**Arabidopsis thaliana At4g18740 (Rho termination factor) [AT4G18740]**

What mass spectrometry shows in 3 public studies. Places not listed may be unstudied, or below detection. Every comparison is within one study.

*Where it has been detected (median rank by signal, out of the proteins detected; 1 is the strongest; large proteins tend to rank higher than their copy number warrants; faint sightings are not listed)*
whole plant	rank 2600 of 10000 (1 study)

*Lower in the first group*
leaves of mature rosette of Arabidopsis thaliana | ciaf1-1 mutant vs wild type Col-0 | 1.3× (n=2)
leaves of 28-day-old Arabidopsis thaliana plants | pNHP1 line vs wild type | 2× (n=3)
leaves of 28-day-old Arabidopsis thaliana plants | pNHP2 line vs wild type | 2.2× (n=3)